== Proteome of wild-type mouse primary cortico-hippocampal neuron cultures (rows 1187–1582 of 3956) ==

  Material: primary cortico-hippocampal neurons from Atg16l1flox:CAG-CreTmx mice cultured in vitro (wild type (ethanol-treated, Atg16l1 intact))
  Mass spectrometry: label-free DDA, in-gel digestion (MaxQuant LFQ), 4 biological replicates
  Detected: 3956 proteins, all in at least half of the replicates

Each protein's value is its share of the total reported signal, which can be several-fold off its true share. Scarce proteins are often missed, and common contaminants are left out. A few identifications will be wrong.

1187. Dpp3: 130 ppm
1188. Khdrbs1: 130 ppm
1189. Syngap1: 130 ppm
1190. Aifm1: 130 ppm
1191. Itpa: 130 ppm
1192. Pgam5: 130 ppm
1193. Cul3: 130 ppm
1194. Gps1: 130 ppm
1195. Cnp: 130 ppm
1196. Htra1: 130 ppm
1197. U2af2: 130 ppm
1198. Rcn1: 130 ppm
1199. Cep170: 130 ppm
1200. Ndufa5: 130 ppm
1201. Cops6: 130 ppm
1202. Pcsk1n: 130 ppm
1203. Mtnd5: 130 ppm
1204. Rab5c: 130 ppm
1205. Lypla2: 130 ppm
1206. Sfxn1: 130 ppm
1207. Nmt1: 130 ppm
1208. Dync1li2: 130 ppm
1209. Ube2i: 130 ppm
1210. Adap1: 130 ppm
1211. Vps26a: 130 ppm
1212. Zc2hc1a: 130 ppm
1213. Ttll12: 130 ppm
1214. Chordc1: 130 ppm
1215. Slc32a1: 130 ppm
1216. Ndufb9: 130 ppm
1217. Dazap1: 130 ppm
1218. Napg: 130 ppm
1219. Rbbp9: 130 ppm
1220. Pdxk: 130 ppm
1221. Gdap1l1: 130 ppm
1222. Rbbp7: 130 ppm
1223. Cryz: 130 ppm
1224. Apex1: 130 ppm
1225. Atp5f1e: 130 ppm
1226. Eif4g2: 130 ppm
1227. Tppp: 130 ppm
1228. Igsf8: 130 ppm
1229. Ndufc2: 130 ppm
1230. Ptprz1: 130 ppm
1231. Plbd2: 130 ppm
1232. Plpbp: 130 ppm
1233. Grpel1: 130 ppm
1234. Rangap1: 130 ppm
1235. Prex1: 120 ppm
1236. Rph3a: 120 ppm
1237. Sec24c: 120 ppm
1238. Cplx1: 120 ppm
1239. Cbx5: 120 ppm
1240. Cd9: 120 ppm
1241. Ctsz: 120 ppm
1242. Hsdl1: 120 ppm
1243. Atp1b3: 120 ppm
1244. Tpr: 120 ppm
1245. Arhgap35: 120 ppm
1246. Appl1: 120 ppm
1247. Abhd12: 120 ppm
1248. Gm2a: 120 ppm
1249. Cops7b: 120 ppm, found in 3 of 4
1250. Iars2: 120 ppm
1251. Dnajc6: 120 ppm
1252. Dlg1: 120 ppm
1253. Fech: 120 ppm
1254. Rab3c: 120 ppm
1255. Sugt1: 120 ppm
1256. Ank3: 120 ppm
1257. Cul1: 120 ppm
1258. Fubp1: 120 ppm
1259. Cbr3: 120 ppm
1260. Luc7l2: 120 ppm
1261. Sh3gl1: 120 ppm
1262. Eif2s2: 120 ppm
1263. Cplx2: 120 ppm
1264. Hnrnph2: 120 ppm
1265. Pdcd6: 120 ppm
1266. Naxd: 120 ppm
1267. Mcu: 120 ppm
1268. Nt5c: 120 ppm
1269. Sh3glb2: 120 ppm
1270. Septin6: 120 ppm
1271. Suclg2: 120 ppm
1272. Hdhd2: 120 ppm
1273. Alcam: 120 ppm
1274. Dip2b: 120 ppm
1275. Dnajb11: 120 ppm
1276. Pccb: 120 ppm
1277. G3bp1: 120 ppm
1278. Cd109: 120 ppm
1279. Dtna: 120 ppm
1280. Tra2b: 120 ppm
1281. Ndufa6: 120 ppm
1282. Sumo2: 120 ppm, found in 3 of 4
1283. Homer1: 120 ppm
1284. Psme2: 120 ppm
1285. Snx2: 120 ppm
1286. Fads2: 110 ppm
1287. Ap1m1: 110 ppm
1288. Plxna1: 110 ppm
1289. Stx1a: 110 ppm
1290. Gna13: 110 ppm
1291. Atp6v1g2: 110 ppm
1292. Snrpd1: 110 ppm
1293. Ufm1: 110 ppm
1294. Erp29: 110 ppm
1295. Bola2: 110 ppm
1296. Ndrg1: 110 ppm
1297. Nt5dc3: 110 ppm
1298. Adprh: 110 ppm
1299. Ube2d3/Ube2d2: 110 ppm
1300. Cdv3: 110 ppm
1301. Cds2: 110 ppm
1302. Pitrm1: 110 ppm
1303. Snx12: 110 ppm
1304. Timm13: 110 ppm
1305. Dynll1: 110 ppm
1306. Eps15l1: 110 ppm
1307. Capns1: 110 ppm
1308. Atp6v0c: 110 ppm
1309. Acot11: 110 ppm
1310. Cpne2: 110 ppm
1311. Ptprd: 110 ppm
1312. Pdap1: 110 ppm
1313. Cdc37: 110 ppm
1314. Acads: 110 ppm
1315. Lancl1: 110 ppm
1316. Lman1: 110 ppm
1317. Armc6: 110 ppm
1318. Mtdh: 110 ppm
1319. Osbpl1a: 110 ppm
1320. Mpc2: 110 ppm
1321. Cul2: 110 ppm
1322. Nans: 110 ppm
1323. Hmox1: 110 ppm
1324. Pdcd5: 110 ppm
1325. Nceh1: 110 ppm
1326. Exoc4: 110 ppm
1327. Fn1: 110 ppm
1328. Hibadh: 110 ppm
1329. Epm2aip1: 110 ppm
1330. Wdr77: 110 ppm
1331. Igfbp5: 110 ppm
1332. Psd3: 110 ppm
1333. Ap2s1: 110 ppm
1334. Abi1: 110 ppm
1335. Cope: 110 ppm
1336. Srsf4: 110 ppm
1337. Impdh2: 110 ppm
1338. Strn4: 110 ppm
1339. Snx5: 110 ppm
1340. Ipo9: 110 ppm
1341. Ubap2l: 110 ppm
1342. Dcakd: 110 ppm
1343. Prkar2a: 110 ppm
1344. Nefm: 110 ppm
1345. Dag1: 110 ppm
1346. Cnrip1: 110 ppm
1347. Cdk5: 110 ppm
1348. Lzic: 110 ppm
1349. Nampt: 110 ppm
1350. Ablim1: 110 ppm
1351. Picalm: 110 ppm
1352. Qki: 110 ppm
1353. Cap2: 110 ppm
1354. Man2b2: 110 ppm
1355. Rab8a: 110 ppm
1356. Gns: 100 ppm
1357. Slc25a10: 100 ppm
1358. Prmt5: 100 ppm
1359. Cd63: 100 ppm
1360. Tjp2: 100 ppm
1361. Prpsap2: 100 ppm
1362. Tnpo1: 100 ppm
1363. Plppr4: 100 ppm
1364. Crym: 100 ppm
1365. Etf1: 100 ppm
1366. Shank2: 100 ppm
1367. Ndufb4: 100 ppm
1368. Wdr37: 100 ppm
1369. Dst: 100 ppm
1370. Alyref: 100 ppm
1371. Cnpy2: 100 ppm
1372. Lancl2: 100 ppm
1373. Shtn1: 100 ppm
1374. Itga6: 100 ppm
1375. Rab35: 100 ppm
1376. Vbp1: 100 ppm
1377. Eif4g3: 100 ppm
1378. Pspc1: 100 ppm
1379. Ptbp2: 100 ppm
1380. Itpr1: 100 ppm
1381. Mccc1: 100 ppm
1382. Arrb1: 100 ppm
1383. Ppme1: 100 ppm
1384. Prepl: 100 ppm
1385. Ndufa2: 100 ppm
1386. Stat3: 100 ppm
1387. Hmgb3: 100 ppm
1388. Rbm39: 100 ppm
1389. Snrpd2: 100 ppm
1390. Gbe1: 99 ppm
1391. Camk1d: 99 ppm
1392. Clint1: 99 ppm
1393. Pacsin2: 99 ppm
1394. Eml2: 99 ppm
1395. Gnai1: 99 ppm
1396. Clasp1: 99 ppm
1397. Naxe: 98 ppm
1398. Naa15: 98 ppm
1399. Mt2: 98 ppm, found in 2 of 4
1400. Kpna4: 98 ppm
1401. Tnpo2: 98 ppm
1402. Map1lc3b: 97 ppm
1403. Mtap: 97 ppm
1404. Rpl36: 97 ppm
1405. Rsu1: 97 ppm
1406. Hdgfl3: 96 ppm
1407. Top1: 96 ppm
1408. Xpo7: 96 ppm
1409. Tfg: 96 ppm
1410. Arl6ip5: 96 ppm
1411. Rdh11: 96 ppm
1412. Uba3: 96 ppm
1413. Elp1: 95 ppm
1414. Ndufb7: 95 ppm
1415. Edc4: 95 ppm
1416. Pin1: 95 ppm
1417. Ndufb5: 95 ppm
1418. Cadm3: 95 ppm
1419. Nsdhl: 95 ppm
1420. Eif1: 95 ppm
1421. Timm8a1: 95 ppm
1422. Msi1: 95 ppm
1423. Psmb7: 95 ppm
1424. Tnc: 95 ppm
1425. Stx7: 94 ppm
1426. Usp7: 94 ppm
1427. Relch: 94 ppm
1428. Eci1: 94 ppm
1429. Rpl29: 94 ppm, found in 3 of 4
1430. Decr1: 94 ppm
1431. Slc16a1: 94 ppm
1432. Hook3: 94 ppm
1433. Tmed2: 94 ppm
1434. Ntrk2: 94 ppm
1435. Ly6h: 94 ppm
1436. Ak2: 93 ppm
1437. Sh3gl2: 93 ppm
1438. Drg2: 93 ppm
1439. Scaper: 93 ppm
1440. Eif3k: 93 ppm
1441. Pdhx: 93 ppm
1442. Acot9: 93 ppm
1443. Mapk10: 93 ppm
1444. Ptpa: 93 ppm
1445. Paip1: 92 ppm
1446. Nebl: 92 ppm
1447. Acot13: 92 ppm
1448. Rps24: 92 ppm
1449. Pld3: 92 ppm
1450. Rab6b: 92 ppm
1451. Snrnp70: 92 ppm
1452. Sf3b2: 92 ppm
1453. Ecpas: 92 ppm
1454. Cpt2: 92 ppm
1455. H1-0: 91 ppm
1456. Ndufa11: 91 ppm
1457. Tnik: 91 ppm
1458. Arvcf: 91 ppm
1459. Pon2: 91 ppm
1460. Trim3: 91 ppm
1461. Strn: 91 ppm
1462. Nf1: 91 ppm
1463. Edf1: 90 ppm
1464. Strn3: 90 ppm
1465. Srp72: 90 ppm
1466. Txndc17: 90 ppm
1467. Pde2a: 90 ppm
1468. Cars1: 90 ppm
1469. Tomm40: 90 ppm
1470. Ndufs4: 90 ppm
1471. Ccdc47: 90 ppm
1472. Map7d1: 90 ppm
1473. Rock2: 89 ppm
1474. Slc25a20: 89 ppm
1475. Srrm2: 89 ppm
1476. Dclk2: 89 ppm
1477. Ppp1cc: 89 ppm
1478. Cad: 89 ppm
1479. Hsbp1: 89 ppm
1480. Rala: 88 ppm
1481. Dbt: 88 ppm
1482. Tmed9: 88 ppm
1483. Selenos: 88 ppm
1484. Sh3pxd2b: 88 ppm
1485. Tiprl: 88 ppm
1486. Atxn2l: 88 ppm
1487. Anp32b: 87 ppm
1488. Pawr: 87 ppm
1489. Apmap: 87 ppm
1490. Edil3: 87 ppm
1491. Ndufs8: 87 ppm
1492. Puf60: 87 ppm
1493. Ctsl: 87 ppm
1494. Safb: 86 ppm
1495. Arl6ip1: 86 ppm
1496. Gba1: 86 ppm
1497. Kctd12: 86 ppm
1498. Tmpo: 86 ppm
1499. Sh3glb1: 86 ppm
1500. Mark3: 86 ppm
1501. Twf2: 86 ppm
1502. Glb1: 86 ppm
1503. Hpcal1: 86 ppm
1504. Top2b: 86 ppm
1505. Snx6: 85 ppm
1506. Cops8: 85 ppm
1507. Dmtn: 85 ppm
1508. Akr1c14: 85 ppm
1509. Ccar2: 84 ppm
1510. Tbcb: 84 ppm
1511. Calb1: 84 ppm
1512. Limch1: 84 ppm
1513. Mybbp1a: 83 ppm
1514. Llgl1: 83 ppm
1515. Stt3b: 83 ppm
1516. Fis1: 83 ppm
1517. Pmpca: 83 ppm
1518. Nop56: 83 ppm
1519. Eea1: 83 ppm
1520. Bag6: 83 ppm
1521. Hepacam: 83 ppm
1522. Ddt: 83 ppm
1523. Zyx: 83 ppm
1524. Sms: 82 ppm
1525. Slc2a1: 82 ppm
1526. Pfdn6: 82 ppm
1527. Eif5b: 82 ppm
1528. Enah: 82 ppm
1529. Psmd9: 82 ppm
1530. Prkar1a: 82 ppm
1531. Spcs2: 82 ppm
1532. Cd44: 82 ppm
1533. Lrrc47: 82 ppm
1534. Prrt2: 81 ppm
1535. Cpsf6: 81 ppm
1536. Pak1: 81 ppm
1537. Cd151: 81 ppm
1538. Gm20425: 81 ppm
1539. Pacs1: 81 ppm
1540. Mgll: 81 ppm
1541. Mrps27: 81 ppm
1542. Dnm3: 81 ppm
1543. Adsl: 81 ppm
1544. Baiap2: 81 ppm
1545. Dnajc11: 81 ppm
1546. Lman2: 80 ppm
1547. Atp6v1d: 80 ppm
1548. Ppfia2: 80 ppm
1549. Ndufv3: 80 ppm
1550. Acsl3: 80 ppm
1551. Ppp6r3: 80 ppm
1552. Oxr1: 80 ppm
1553. Ankfy1: 80 ppm
1554. Atxn2: 80 ppm
1555. Grhpr: 79 ppm
1556. Tsnax: 79 ppm
1557. Gaa: 79 ppm
1558. Prrc2c: 79 ppm
1559. Sarnp: 79 ppm
1560. Vps4a: 79 ppm
1561. Fsd1l: 79 ppm
1562. Pfdn2: 79 ppm
1563. Ranbp2: 79 ppm
1564. Brk1: 78 ppm
1565. Me2: 78 ppm
1566. Cadm1: 78 ppm
1567. Ahcyl2: 78 ppm
1568. Cnbp: 78 ppm
1569. Hibch: 78 ppm
1570. Agpat4: 78 ppm
1571. Rabgap1: 78 ppm
1572. Snrpa: 78 ppm
1573. Oga: 78 ppm
1574. Tnks1bp1: 78 ppm
1575. Arhgap12: 78 ppm
1576. Vti1b: 78 ppm
1577. Map1s: 78 ppm
1578. Agpat3: 77 ppm
1579. Atl3: 77 ppm
1580. Fxr1: 77 ppm
1581. Stom: 77 ppm
1582. Grk2: 77 ppm